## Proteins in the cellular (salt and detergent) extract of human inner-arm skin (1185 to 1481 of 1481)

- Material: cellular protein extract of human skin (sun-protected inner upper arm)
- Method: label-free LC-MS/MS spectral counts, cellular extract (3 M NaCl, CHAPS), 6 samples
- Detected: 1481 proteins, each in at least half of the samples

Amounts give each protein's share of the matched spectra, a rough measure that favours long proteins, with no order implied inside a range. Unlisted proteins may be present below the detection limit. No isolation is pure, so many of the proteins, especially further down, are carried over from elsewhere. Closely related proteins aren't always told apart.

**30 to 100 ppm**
Phospholipid-transporting ATPase ABCA7 (ABCA7): known location: cell membrane and Golgi; Acyl-coenzyme A thioesterase 9, mitochondrial (ACOT9): known location: mitochondrion; Peroxisomal acyl-coenzyme A oxidase 1 (ACOX1): known location: peroxisome; Low molecular weight phosphotyrosine protein phosphatase (ACP1): known location: cytoplasm; Beta-centractin (ACTR1B): known location: cytoplasm and cytoskeleton; Adenylosuccinate lyase (ADSL); Mitochondrial inner membrane m-AAA protease component AFG3L2 (AFG3L2): known location: mitochondrion; Alpha-hemoglobin-stabilizing protein (AHSP): known location: cytoplasm; Aminoacyl tRNA synthase complex-interacting multifunctional protein 1 (AIMP1): known location: nucleus and cytoplasm; Aminoacyl tRNA synthase complex-interacting multifunctional protein 2 (AIMP2): known location: cytoplasm and cytosol; A-kinase anchor protein 12 (AKAP12): known location: cytoplasm and cell cortex; Delta-1-pyrroline-5-carboxylate dehydrogenase, mitochondrial (ALDH4A1): known location: mitochondrion; Polyunsaturated fatty acid lipoxygenase ALOX15B (ALOX15B): known location: nucleus and cytoplasm; Acidic leucine-rich nuclear phosphoprotein 32 family member B (ANP32B): known location: nucleus and cytoplasm; AP-1 complex subunit gamma-1 (AP1G1): known location: Golgi and cytoplasmic vesicle; AP-2 complex subunit alpha-1 (AP2A1): known location: cell membrane and membrane; DCC-interacting protein 13-alpha (APPL1): known location: early endosome membrane and nucleus; Aquaporin-1 (AQP1): known location: cell membrane; Actin-related protein 2/3 complex subunit 5-like protein (ARPC5L): known location: cytoplasm and cytoskeleton; Arpin (ARPIN): known location: cell projection and lamellipodium; Ubiquitin-like-conjugating enzyme ATG3 (ATG3): known location: cytoplasm; Ubiquitin-like modifier-activating enzyme ATG7 (ATG7): known location: cytoplasm and preautophagosomal structure; Sarcoplasmic/endoplasmic reticulum calcium ATPase 2 (ATP2A2): known location: endoplasmic reticulum and sarcoplasmic reticulum membrane; ATP synthase F(0) complex subunit e, mitochondrial (ATP5ME): known location: mitochondrion; V-type proton ATPase subunit E 1 (ATP6V1E1): known location: apical cell membrane and cytoplasmic vesicle; V-type proton ATPase subunit G 1 (ATP6V1G1): known location: apical cell membrane; V-type proton ATPase subunit H (ATP6V1H): known location: cytoplasmic vesicle and clathrin-coated vesicle membrane; Basigin (BSG): known location: melanosome and cell membrane.
Transcription factor BTF3 (BTF3): known location: cytoplasm and nucleus; Calcyclin-binding protein (CACYBP): known location: nucleus and cytoplasm; Multifunctional protein CAD (CAD): known location: cytoplasm and nucleus; Calcium-regulated heat-stable protein 1 (CARHSP1): known location: cytoplasm and p-body; Coiled-coil domain-containing protein 158 (CCDC158); Coiled-coil domain-containing protein 80 (CCDC80): known location: secreted and extracellular space; Monocyte differentiation antigen CD14 (CD14): known location: cell membrane and secreted; C-type lectin domain family 4 member K (CD207): known location: membrane; Endosialin (CD248): known location: membrane; Complement decay-accelerating factor (CD55): known location: cell membrane and secreted; CD99 antigen (CD99): known location: membrane; Chloride intracellular channel protein 2 (CLIC2): known location: cytoplasm and membrane; Clathrin light chain A (CLTA): known location: cytoplasmic vesicle membrane and membrane; Calponin-2 (CNN2); Procollagen galactosyltransferase 1 (COLGALT1): known location: endoplasmic reticulum; COMM domain-containing protein 3 (COMMD3): known location: cytoplasm and nucleus; Coatomer subunit epsilon (COPE): known location: cytoplasm and Golgi; COP9 signalosome complex subunit 4 (COPS4): known location: cytoplasm and nucleus; COP9 signalosome complex subunit 6 (COPS6): known location: nucleus and cytoplasm; Cytochrome c oxidase subunit 5B, mitochondrial (COX5B): known location: mitochondrion; Cytochrome c oxidase subunit 6B1 (COX6B1): known location: mitochondrion; Adapter molecule crk (CRK): known location: cytoplasm and cell membrane; Crk-like protein (CRKL); Lambda-crystallin homolog (CRYL1): known location: cytoplasm; Casein kinase II subunit alpha' (CSNK2A2): known location: nucleus and cytoplasm; C-terminal-binding protein 1 (CTBP1): known location: cytoplasm and nucleus; Collagen triple helix repeat-containing protein 1 (CTHRC1): known location: secreted and extracellular space; Pro-cathepsin H (CTSH): known location: lysosome.
Cathepsin L2 (CTSV): known location: lysosome; Src substrate cortactin (CTTN): known location: cytoplasm and cytoskeleton; Protein CutA (CUTA); Cytochrome b5 type B (CYB5B): known location: mitochondrion; NADH-cytochrome b5 reductase 2 (CYB5R2); Plasma membrane ascorbate-dependent reductase CYBRD1 (CYBRD1): known location: cell membrane and apical cell membrane; Cytochrome c1, heme protein, mitochondrial (CYC1): known location: mitochondrion; Dolichyl-diphosphooligosaccharide--protein glycosyltransferase subunit DAD1 (DAD1): known location: endoplasmic reticulum; Serine/threonine-protein kinase DCLK1 (DCLK1); Dynactin subunit 1 (DCTN1): known location: cytoplasm and cytoskeleton; Probable ATP-dependent RNA helicase DDX6 (DDX6): known location: cytoplasm and p-body; Neutrophil defensin 3 (DEFA3): known location: secreted; ATP-dependent RNA helicase DHX15 (DHX15): known location: nucleus and nucleolus; Protein diaphanous homolog 1 (DIAPH1): known location: cell membrane and cell projection; H/ACA ribonucleoprotein complex subunit DKC1 (DKC1): known location: nucleus and nucleolus; Dihydrolipoyllysine-residue acetyltransferase component of pyruvate dehydrogenase complex, mitochondrial (DLAT): known location: mitochondrion; Aspartyl aminopeptidase (DNPEP): known location: cytoplasm; Protein Dr1 (DR1): known location: nucleus; Developmentally-regulated GTP-binding protein 1 (DRG1): known location: nucleus and cytoplasm; Dystonin (DST): known location: cytoplasm and cytoskeleton; Ethylmalonyl-CoA decarboxylase (ECHDC1): known location: cytoplasm and cytosol; Eukaryotic translation elongation factor 1 epsilon-1 (EEF1E1): known location: cytoplasm and cytosol; 116 kDa U5 small nuclear ribonucleoprotein component (EFTUD2): known location: nucleus; Interferon-induced, double-stranded RNA-activated protein kinase (EIF2AK2): known location: cytoplasm and nucleus; Eukaryotic translation initiation factor 3 subunit D (EIF3D): known location: cytoplasm; Eukaryotic translation initiation factor 3 subunit E (EIF3E): known location: cytoplasm and nucleus; Eukaryotic translation initiation factor 3 subunit G (EIF3G): known location: cytoplasm and nucleus; Eukaryotic translation initiation factor 3 subunit K (EIF3K): known location: nucleus and cytoplasm.
Eukaryotic translation initiation factor 4E (EIF4E): known location: cytoplasm and p-body; Elongin-C (ELOC): known location: nucleus; Echinoderm microtubule-associated protein-like 2 (EML2): known location: cytoplasm and cytoskeleton; Band 4.1-like protein 3 (EPB41L3): known location: cytoplasm and cytoskeleton; Protein 4.2 (EPB42): known location: cell membrane and cytoplasm; Eukaryotic peptide chain release factor subunit 1 (ETF1): known location: cytoplasm; Exocyst complex component 2 (EXOC2): known location: midbody and midbody ring; rRNA 2'-O-methyltransferase fibrillarin (FBL): known location: nucleus and nucleolus; Fibulin-5 (FBLN5): known location: secreted and extracellular space; Fibroblast growth factor-binding protein 1 (FGFBP1): known location: secreted and extracellular space; Four and a half LIM domains protein 2 (FHL2): known location: cytoplasm and nucleus; Peptidyl-prolyl cis-trans isomerase FKBP10 (FKBP10): known location: endoplasmic reticulum; Peptidyl-prolyl cis-trans isomerase FKBP4 (FKBP4): known location: cytoplasm and cytosol; Protein farnesyltransferase/geranylgeranyltransferase type-1 subunit alpha (FNTA); Far upstream element-binding protein 1 (FUBP1): known location: nucleus; Ras GTPase-activating protein-binding protein 1 (G3BP1): known location: cytoplasm and cytosol; Lysosomal alpha-glucosidase (GAA): known location: lysosome; Galactokinase (GALK1); Gigaxonin (GAN): known location: cytoplasm and cytoskeleton; ATPase GET3 (GET3): known location: cytoplasm and endoplasmic reticulum; Guanine nucleotide-binding protein subunit alpha-13 (GNA13): known location: cell membrane and melanosome; Guanine nucleotide-binding protein G(i) subunit alpha-3 (GNAI3): known location: cytoplasm and cell membrane; Guanine nucleotide-binding protein subunit beta-4 (GNB4); Glycerol-3-phosphate dehydrogenase, mitochondrial (GPD2): known location: mitochondrion; Progranulin (GRN): known location: secreted and lysosome; Eukaryotic peptide chain release factor GTP-binding subunit ERF3A (GSPT1); Glutathione synthetase (GSS); Glutathione S-transferase theta-1 (GSTT1): known location: cytoplasm.
Guanylate kinase (GUK1): known location: photoreceptor inner segment and cytoplasm; GDH/6PGL endoplasmic bifunctional protein (H6PD): known location: endoplasmic reticulum; Very-long-chain (3R)-3-hydroxyacyl-CoA dehydratase 3 (HACD3): known location: endoplasmic reticulum; Hydroxyacylglutathione hydrolase, mitochondrial (HAGH): known location: mitochondrion and cytoplasm; Histidine ammonia-lyase (HAL); Vigilin (HDLBP): known location: cytoplasm and nucleus; HLA class I histocompatibility antigen, C alpha chain (HLA-C): known location: cell membrane and endoplasmic reticulum; High mobility group protein B3 (HMGB3): known location: nucleus and chromosome; Heterogeneous nuclear ribonucleoprotein U-like protein 1 (HNRNPUL1): known location: nucleus; GTPase HRas (HRAS): known location: cell membrane and Golgi; Hydroxysteroid dehydrogenase-like protein 2 (HSDL2): known location: peroxisome and mitochondrion; Basement membrane-specific heparan sulfate proteoglycan core protein (HSPG2): known location: secreted and extracellular space; Isoamyl acetate-hydrolyzing esterase 1 homolog (IAH1); Insulin-like growth factor-binding protein 5 (IGFBP5): known location: secreted and cytoplasm; Immunoglobulin heavy variable 2-26 (IGHV2-26): known location: secreted and cell membrane; Probable non-functional immunoglobulin kappa variable 3-7 (IGKV3-7): known location: secreted and cell membrane; Immunoglobulin lambda variable 3-19 (IGLV3-19): known location: secreted and cell membrane; Inositol monophosphatase 1 (IMPA1): known location: cytoplasm; Importin-5 (IPO5): known location: cytoplasm and nucleus; Importin-7 (IPO7): known location: cytoplasm and nucleus; Ras GTPase-activating-like protein IQGAP2 (IQGAP2); Isochorismatase domain-containing protein 2 (ISOC2): known location: cytoplasm and nucleus; IST1 homolog (IST1): known location: cytoplasmic vesicle and cytoplasm; Integrin alpha-6 (ITGA6): known location: cell membrane; Integrin alpha-V (ITGAV): known location: cell membrane and cell junction; Inter-alpha-trypsin inhibitor heavy chain H3 (ITIH3): known location: secreted; KN motif and ankyrin repeat domain-containing protein 2 (KANK2): known location: cytoplasm and mitochondrion; KH domain-containing, RNA-binding, signal transduction-associated protein 1 (KHDRBS1): known location: nucleus and cytoplasm.
Kallikrein-5 (KLK5): known location: secreted; Importin subunit alpha-5 (KPNA1): known location: cytoplasm and nucleus; Importin subunit alpha-3 (KPNA4): known location: cytoplasm and nucleus; Keratin, type I cytoskeletal 19 (KRT19); Ladinin-1 (LAD1): known location: secreted and extracellular space; Laminin subunit beta-2 (LAMB2): known location: secreted and extracellular space; Lipopolysaccharide-binding protein (LBP): known location: secreted and cytoplasmic granule membrane; Phospholysine phosphohistidine inorganic pyrophosphate phosphatase (LHPP): known location: cytoplasm and nucleus; Vesicular integral-membrane protein VIP36 (LMAN2): known location: endoplasmic reticulum and Golgi; Lamin-B1 (LMNB1): known location: nucleus; Lipopolysaccharide-responsive and beige-like anchor protein (LRBA): known location: cell membrane and endoplasmic reticulum; U6 snRNA-associated Sm-like protein LSm5 (LSM5): known location: nucleus; U6 snRNA-associated Sm-like protein LSm8 (LSM8): known location: nucleus; Lymphocyte-specific protein 1 (LSP1): known location: cell membrane; E3 ubiquitin-protein ligase listerin (LTN1): known location: cytoplasm and cytosol; Lymphocyte antigen 6 complex locus protein G6c (LY6G6C): known location: cell membrane; Acyl-protein thioesterase 1 (LYPLA1): known location: cytoplasm and cell membrane; Microtubule-actin cross-linking factor 1, isoforms 1/2/3/4/5 (MACF1): known location: cytoplasm and cytoskeleton; Protein mago nashi homolog 2 (MAGOHB): known location: nucleus; Dual specificity mitogen-activated protein kinase kinase 1 (MAP2K1): known location: cytoplasm and cytoskeleton; Mitogen-activated protein kinase 3 (MAPK3): known location: cytoplasm and nucleus; Methionine--tRNA ligase, cytoplasmic (MARS1): known location: cytoplasm and cytosol; Methionine adenosyltransferase 2 subunit beta (MAT2B); Matrin-3 (MATR3): known location: nucleus; Cell surface glycoprotein MUC18 (MCAM): known location: membrane; Methyl-CpG-binding protein 2 (MECP2): known location: nucleus; Microfibrillar-associated protein 2 (MFAP2): known location: secreted and extracellular space; Lactadherin (MFGE8): known location: membrane and secreted.
Monoglyceride lipase (MGLL): known location: cytoplasm and cytosol; MOB kinase activator 3B (MOB3B); Myelin protein P0 (MPZ): known location: cell membrane and myelin membrane; Cytochrome c oxidase subunit 2 (MT-CO2): known location: mitochondrion; Myosin-14 (MYH14); Unconventional myosin-Id (MYO1D): known location: cytoplasm and perikaryon; Nicotinamide phosphoribosyltransferase (NAMPT): known location: nucleus and cytoplasm; N-acetylneuraminate-9-phosphate synthase (NANS); Nucleosome assembly protein 1-like 4 (NAP1L4): known location: nucleus and cytoplasm; Nck-associated protein 1 (NCKAP1): known location: cell membrane and cell projection; NADH dehydrogenase [ubiquinone] 1 alpha subcomplex subunit 12 (NDUFA12): known location: mitochondrion; Acyl carrier protein, mitochondrial (NDUFAB1): known location: mitochondrion; NADH dehydrogenase [ubiquinone] iron-sulfur protein 3, mitochondrial (NDUFS3): known location: mitochondrion; NADH dehydrogenase [ubiquinone] iron-sulfur protein 8, mitochondrial (NDUFS8): known location: mitochondrion; NADH dehydrogenase [ubiquinone] flavoprotein 2, mitochondrial (NDUFV2): known location: mitochondrion; NIF3-like protein 1 (NIF3L1): known location: cytoplasm and nucleus; Protein NipSnap homolog 1 (NIPSNAP1): known location: mitochondrion; Protein NipSnap homolog 2 (NIPSNAP2): known location: mitochondrion; Protein NipSnap homolog 3A (NIPSNAP3A): known location: cytoplasm and cytosol; Deaminated glutathione amidase (NIT1): known location: mitochondrion and cytoplasm; Nicotinamide N-methyltransferase (NNMT): known location: cytoplasm; 5'(3')-deoxyribonucleotidase, cytosolic type (NT5C): known location: cytoplasm; Nucleobindin-2 (NUCB2): known location: Golgi and membrane; ADP-sugar pyrophosphatase (NUDT5): known location: nucleus; Osteoclast-stimulating factor 1 (OSTF1): known location: cytoplasm; Immunoglobulin mu heavy chain (P0DOX6): known location: secreted and cell membrane; Prolyl 3-hydroxylase 1 (P3H1): known location: endoplasmic reticulum and secreted; Polyadenylate-binding protein 2 (PABPN1): known location: nucleus and cytoplasm.
Platelet-activating factor acetylhydrolase IB subunit alpha1 (PAFAH1B3): known location: cytoplasm; Paralemmin-1 (PALM): known location: cell membrane and cell projection; Protein PBDC1 (PBDC1); Programmed cell death protein 10 (PDCD10): known location: cytoplasm and Golgi; PDZ and LIM domain protein 2 (PDLIM2): known location: cytoplasm and nucleus; Pyridoxal kinase (PDXK): known location: cytoplasm and cytosol; Platelet endothelial cell adhesion molecule (PECAM1): known location: cell membrane and membrane raft; Prefoldin subunit 2 (PFDN2): known location: nucleus and cytoplasm; ATP-dependent 6-phosphofructokinase, muscle type (PFKM): known location: cytoplasm; Phosphatidylinositol 5-phosphate 4-kinase type-2 alpha (PIP4K2A): known location: cell membrane and nucleus; 1-phosphatidylinositol 4,5-bisphosphate phosphodiesterase delta-1 (PLCD1); Phospholipid transfer protein (PLTP): known location: secreted and nucleus; Phosphomevalonate kinase (PMVK): known location: cytoplasm and cytosol; Podocan (PODN): known location: secreted and extracellular space; POTE ankyrin domain family member J (POTEJ); Platelet basic protein (PPBP): known location: secreted; Protein phosphatase 1F (PPM1F); Pre-mRNA-processing factor 19 (PRPF19): known location: nucleus and nucleoplasm; Proteasome subunit beta type-9 (PSMB9): known location: cytoplasm and nucleus; 26S proteasome non-ATPase regulatory subunit 8 (PSMD8); Proteasome inhibitor PI31 subunit (PSMF1): known location: cytoplasm and endoplasmic reticulum; Serine/threonine-protein phosphatase 2A activator (PTPA): known location: cytoplasm and nucleus; Transcriptional regulator protein Pur-beta (PURB): known location: nucleus; Ras-related protein Rab-18 (RAB18): known location: endoplasmic reticulum and Golgi; Ras-related protein Rab-35 (RAB35): known location: cell membrane and membrane; Ras-related protein Rab-3D (RAB3D): known location: cell membrane; Ras-related protein Rab-5A (RAB5A): known location: cell membrane and early endosome membrane; Ras-related protein Rab-5B (RAB5B): known location: cell membrane and early endosome membrane.
UV excision repair protein RAD23 homolog A (RAD23A): known location: nucleus; RNA-binding protein Raly (RALY): known location: nucleus; Serine hydrolase RBBP9 (RBBP9); Reticulocalbin-1 (RCN1): known location: endoplasmic reticulum; Reticulocalbin-3 (RCN3): known location: endoplasmic reticulum; N-acylglucosamine 2-epimerase (RENBP); Large ribosomal subunit protein eL32 (RPL32): known location: cytoplasm; Large ribosomal subunit protein eL34 (RPL34): known location: cytoplasm and cytosol; Large ribosomal subunit protein eL33 (RPL35A): known location: cytoplasm; Small ribosomal subunit protein eS27 (RPS27): known location: cytoplasm and nucleus; Small ribosomal subunit protein eS28 (RPS28): known location: cytoplasm and cytosol; Spliceosome associated factor 3, U4/U6 recycling protein (SART3): known location: nucleus and nucleoplasm; Ribosome maturation protein SBDS (SBDS): known location: cytoplasm and nucleus; Sec1 family domain-containing protein 1 (SCFD1): known location: cytoplasm and endoplasmic reticulum; Succinate dehydrogenase [ubiquinone] iron-sulfur subunit, mitochondrial (SDHB): known location: mitochondrion; Protein SEC13 homolog (SEC13): known location: cytoplasmic vesicle and copii-coated vesicle membrane; Protein transport protein Sec31A (SEC31A): known location: cytoplasm and cytoplasmic vesicle; Selenoprotein P (SELENOP): known location: secreted; Splicing factor 3B subunit 1 (SF3B1): known location: nucleus; Secreted frizzled-related protein 1 (SFRP1): known location: secreted; Sideroflexin-3 (SFXN3): known location: mitochondrion; ADP/ATP translocase 1 (SLC25A4): known location: mitochondrion and membrane; ADP/ATP translocase 3 (SLC25A6): known location: mitochondrion and membrane; Long-chain fatty acid transport protein 3 (SLC27A3): known location: mitochondrion; Antileukoproteinase (SLPI): known location: secreted; Secreted Ly-6/uPAR-related protein 1 (SLURP1): known location: secreted; U2 small nuclear ribonucleoprotein A' (SNRPA1): known location: nucleus; Small nuclear ribonucleoprotein Sm D2 (SNRPD2): known location: cytoplasm and cytosol.
Small nuclear ribonucleoprotein Sm D3 (SNRPD3): known location: cytoplasm and cytosol; Beta-2-syntrophin (SNTB2): known location: membrane and cytoplasmic vesicle; Sorting nexin-12 (SNX12): known location: membrane; Sorting nexin-5 (SNX5): known location: endosome and early endosome; Serine/arginine-rich splicing factor 6 (SRSF6): known location: nucleus; Soluble scavenger receptor cysteine-rich domain-containing protein SSC5D (SSC5D): known location: secreted and cytoplasm; Translocon-associated protein subunit delta (SSR4): known location: endoplasmic reticulum; Serine-threonine kinase receptor-associated protein (STRAP): known location: cytoplasm and nucleus; Syntaxin-binding protein 3 (STXBP3): known location: cytoplasm and cytosol; Succinate--CoA ligase [ADP-forming] subunit beta, mitochondrial (SUCLA2): known location: mitochondrion; Synaptophysin-like protein 1 (SYPL1): known location: cytoplasmic vesicle membrane and melanosome; Threonine--tRNA ligase 1, cytoplasmic (TARS1): known location: cytoplasm; Transforming growth factor beta-1-induced transcript 1 protein (TGFB1I1): known location: cell junction and focal adhesion; Thy-1 membrane glycoprotein (THY1): known location: cell membrane; Triokinase/FMN cyclase (TKFC); Transmembrane emp24 domain-containing protein 10 (TMED10): known location: endoplasmic reticulum and Golgi; Transmembrane emp24 domain-containing protein 2 (TMED2): known location: cytoplasmic vesicle membrane and cytoplasmic vesicle; Transmembrane emp24 domain-containing protein 7 (TMED7): known location: endoplasmic reticulum and Golgi; Transmembrane emp24 domain-containing protein 9 (TMED9): known location: endoplasmic reticulum and Golgi; Tumor necrosis factor alpha-induced protein 2 (TNFAIP2); TOM1-like protein 2 (TOM1L2); Tubulin polymerization-promoting protein (TPPP): known location: Golgi and cytoplasm; Nucleoprotein TPR (TPR): known location: nucleus and nuclear pore complex; Thyroid receptor-interacting protein 6 (TRIP6): known location: cytoplasm and cytoskeleton; Translin-associated protein X (TSNAX): known location: cytoplasm and perinuclear region; Tetraspanin-8 (TSPAN8): known location: cell membrane; Translocator protein (TSPO): known location: mitochondrion; Tubulin alpha-1C chain (TUBA1C): known location: cytoplasm and cytoskeleton.
Tubulin beta-4A chain (TUBB4A): known location: cytoplasm and cytoskeleton; Twinfilin-1 (TWF1): known location: cytoplasm and cytoskeleton; Splicing factor U2AF 35 kDa subunit (U2AF1): known location: nucleus; Splicing factor U2AF 65 kDa subunit (U2AF2): known location: nucleus; SUMO-activating enzyme subunit 2 (UBA2): known location: cytoplasm and nucleus; NEDD8-activating enzyme E1 catalytic subunit (UBA3); Ubiquitin-conjugating enzyme E2 K (UBE2K): known location: cytoplasm; NEDD8-conjugating enzyme Ubc12 (UBE2M); Regulator of nonsense transcripts 1 (UPF1): known location: cytoplasm and p-body; Uroporphyrinogen decarboxylase (UROD): known location: cytoplasm and cytosol; Utrophin (UTRN): known location: postsynaptic cell membrane and cytoplasm; Vesicle-associated membrane protein-associated protein A (VAPA): known location: endoplasmic reticulum and cell membrane; Valine--tRNA ligase (VARS1); Vacuolar protein-sorting-associated protein 25 (VPS25): known location: cytoplasm and endosome membrane; Vacuolar protein sorting-associated protein 4B (VPS4B): known location: late endosome membrane; von Willebrand factor A domain-containing protein 5A (VWA5A); Tyrosine--tRNA ligase, cytoplasmic (YARS1): known location: cytoplasm and nucleus.